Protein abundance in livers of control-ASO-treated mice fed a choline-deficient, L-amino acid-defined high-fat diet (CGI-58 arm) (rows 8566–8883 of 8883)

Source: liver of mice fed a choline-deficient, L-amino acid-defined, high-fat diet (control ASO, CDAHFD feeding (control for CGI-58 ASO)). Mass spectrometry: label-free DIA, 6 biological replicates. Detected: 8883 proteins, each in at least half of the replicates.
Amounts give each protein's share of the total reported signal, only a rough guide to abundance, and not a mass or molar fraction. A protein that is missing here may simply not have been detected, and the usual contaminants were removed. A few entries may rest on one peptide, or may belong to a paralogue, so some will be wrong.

gene,share (ppm)
Ncam2,0.38
Ppp1r13b,0.38
Ppm1d,0.38
Rab3b/Rab3c,0.38
Kdm2b,0.38
Gan,0.38
Rab11fip4,0.38
Cldn14,0.37
Mospd3,0.37
Gpsm1,0.37
Eeig1,0.37
Mpc1,0.37
Usp42,0.37
Atg10,0.37
Casp2,0.37
Sdc2,0.37
Tbc1d22b,0.37
Mindy4,0.36
Fastkd3,0.36
Dpy19l3,0.36
Bcor,0.36
Bcl6b/Bcl6,0.36
Wdr90,0.36
Strada,0.35
Rcor3,0.35
Ezh2,0.35
Cyb5rl,0.35
Etv3,0.35
H2ac21/H2ax,0.35
Limk1,0.35
Slc5a3,0.35
Plp2,0.35
Aim2,0.35
Dlg5,0.35
Lig4,0.35
Cep85l,0.35
Macir,0.34
Tpx2,0.34
Hells,0.34
Entpd7,0.34
Spp1,0.34
Slc22a26,0.34
Katnb1,0.34
Atrnl1,0.34
Dmpk,0.34
C5ar2,0.34
Sphk1,0.34
Sh3bp4,0.33
Paat,0.33
Tanc2,0.33
Dgcr6,0.33
Dnase1l1,0.33
Daam2,0.33
Arl11,0.33
Mapk8ip3,0.33
Pmf1,0.33
Katnip,0.33
Zbtb14,0.33
Q9CR55,0.33
Nusap1,0.33
Selp,0.32
Slc25a38,0.32
Bank1,0.32
Rhoj,0.32
Adgra3,0.32
Glt28d2,0.32
Ermard,0.32
H2-T24,0.32
Atg4c,0.32
Rab7b,0.32
Rora/Rorb/Rorc,0.32
Mier3,0.32
Cep250,0.31
Dennd2a,0.31
Hemk1,0.31
Fbxo33,0.31
Ntn3,0.31
Tmem276,0.31
Med28,0.31
Adamtsl2,0.31
Znf143,0.31
Bbip1,0.31
Wdhd1,0.31
Rnf34,0.31
Ighv1-62-1,0.31
Map6,0.31
E2f2/E2f3,0.31
Ifngr1,0.3
Serpine1,0.3
Axin1,0.3
Lix1l,0.3
Ly96,0.3
Hirip3,0.3
Orai1,0.3
Cers6,0.3
Derl3,0.3
Fbxw17,0.3
Epsti1,0.3
Def6,0.3
Slc36a4,0.29
Cyp26b1,0.29
Efna1,0.29
Paqr7,0.29
Ciz1,0.29
Ccdc174,0.29
Dtx4,0.29
Tent5a,0.29
Unc13b,0.29
Ypel2/Ypel1,0.29
Apobec3,0.29
Ptp4a3,0.28
Rbl1,0.28
Mex3d,0.28
Kdm4b,0.28
Nipa2,0.28
Phf12,0.28
Mllt6,0.28
Plac9,0.28
Unc5b,0.28
Actn3,0.28
Zbtb40,0.27
Cpm,0.27
Fbxw4,0.27
Timeless,0.27
Zfp729a,0.27
Avil,0.27
Pwwp2a,0.27
Zfp951,0.27
Zap70,0.27
Cpeb3,0.27
Ighv11-1,0.26
Ppfia4,0.26
Fst,0.26
Mfhas1,0.26
Ubn2,0.26
Sap30l,0.26
Ccdc85b,0.26
Sall3/Sall1,0.26
Ptpro,0.26
Bbx,0.25
Nr3c2,0.25
Arl14ep,0.25
Znf746,0.25
Cd22,0.25
St6galnac6,0.25
Tceanc2,0.25
Prag1,0.25
Acod1,0.25
Aatk,0.25
Togaram1,0.25
Tasor2,0.25
Ptprs,0.24
Rubcn,0.24
Plce1,0.24
Aggf1,0.24
Ptpn4,0.24
Ica1,0.24
2410002F23Rik,0.24
Znf280d,0.24
Ppp2r3c,0.24
Foxn3,0.24
Cep120,0.24
Kctd5,0.24
Vegfa,0.24
Pwwp3a,0.24
Kcp,0.23
Ift74,0.23
Irag1,0.23
Pcdh12,0.23
Lrrc75a,0.23
Stxbp4,0.23
Chpf2,0.23
Tmem47,0.22
Pik3cg,0.22
Mex3c,0.22
Ubxn2b,0.22
Fbxo11,0.22
Ncoa6,0.22
Dusp16,0.22
Q8R092,0.22
Cntn1,0.22
Cd300ld,0.22
Enah,0.22
Zbtb48,0.22
Mast4,0.22
Gtdc1,0.22
Tbc1d2,0.22
Kif20a,0.22
Dolpp1,0.22
Clec4a,0.21
Klhl12,0.21
Brms1,0.21
Mfap3,0.21
Aurkb,0.21
Apba1,0.21
Ap5s1,0.21
Zcchc4,0.21
Nus1,0.21
G0s2,0.21
Elf2,0.21
Slamf7,0.2
Klf15,0.2
Bbs2,0.2
Sel1l3,0.2
Anxa8,0.2
Obp1b,0.2
Scrn1,0.2
Zdhhc18,0.2
Ophn1,0.2
Pnlip,0.19
Rnase2b,0.19
Vps9d1,0.19
Eme2,0.19
Nbea,0.19
Nme4,0.19
Mdm1,0.19
Eurl,0.19
Tmc8,0.19
Galnt3,0.19
Gpatch2l,0.19
Acot6,0.19
Rad51c,0.19
Phf21a,0.19
Rasal3,0.18
Septin3,0.18
Cbx6,0.18
Lpar6,0.18
Srd5a3,0.18
Gm14444,0.18
Mmp15,0.18
Rab11fip3,0.18
Ing2,0.18
Swsap1,0.18
Chek1,0.18
Lama3,0.17
Atf2,0.17
Fkbp14,0.17
Ice1,0.17
Galnt10,0.17
Dcp1b,0.17
Zfp960,0.17
Slc9a7,0.17
Lsamp,0.17
Mid2,0.17
Frat1,0.17
Tmem51,0.17
Fam219a,0.16
Cenpp,0.16
Zfp395,0.16
Extl1,0.16
Cep55,0.16
Tmem267,0.16
Meis1,0.16
Haghl,0.16
Ppdpf,0.16
Peds1,0.16
Eps8l1,0.16
Ltbp3,0.16
Leprotl1,0.16
Esco1,0.15
Ufsp1,0.15
Grap2,0.15
Bend7,0.15
Ash1l,0.15
B4galt3,0.15
Zmym1,0.15
Tp53,0.15
Tmco3,0.15
Gnb1l,0.15
Zmat5,0.15
Ift81,0.15
Lysmd2,0.15
Tmem115,0.14
Incenp,0.14
Rpain,0.14
Ofd1,0.14
Ankrd26,0.14
Mkrn2os,0.14
Yipf2,0.14
Slco3a1,0.14
Epha3/Epha4/Epha5,0.14
Sugp2,0.13
Sufu,0.13
Col6a4,0.13
Map3k15,0.13
Zfp646,0.13
Zc3h8,0.13
Acap3,0.13
Rasal1,0.12
Gipc3,0.12
Cop1,0.12
Traf4,0.12
Esrrg/Esrrb,0.12
Cfap97,0.12
Q3TTL0,0.12
AI987944,0.12
Sox13,0.11
Tceal3/Tceal5,0.11
Iftap,0.11
Dync2i1,0.11
Pknox1,0.11
9130023H24Rik,0.11
Resf1,0.11
Entr1,0.11
Cxcl16,0.11
Aasdh,0.11
Rnf145,0.098
Znf414,0.097
Ccdc9b,0.089
Zc3h12a,0.087
Slc39a8,0.084
Znf750,0.084
Helq,0.081
Prickle3,0.079
Tcf3/Tcf4/Tcf12,0.078
Ubtd2,0.077
Miga1,0.071
Mfsd4b4,0.062